## Imidazole glycerol phosphate synthase subunit HisF (hisF), Streptomyces coelicolor

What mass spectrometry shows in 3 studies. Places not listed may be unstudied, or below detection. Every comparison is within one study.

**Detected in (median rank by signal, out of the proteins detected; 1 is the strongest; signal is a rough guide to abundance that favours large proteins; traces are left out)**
• cultured cells [#940 of 1700 (3 studies, 830 to 1100)]

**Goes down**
• strain 2H1A vs wild type [Streptomyces coelicolor colonies grown on SFM agar]: 2-fold (n=3)
• strain 2H1I vs wild type [Streptomyces coelicolor colonies grown on SFM agar]: 1.7-fold (n=3)
• strain 8H1B vs wild type [Streptomyces coelicolor colonies grown on SFM agar]: 2-fold (n=3)
• strain 9H1A vs wild type [Streptomyces coelicolor colonies grown on SFM agar]: 1.5-fold (n=3)
• strain 9H1B vs wild type [Streptomyces coelicolor colonies grown on SFM agar]: 2-fold (n=3)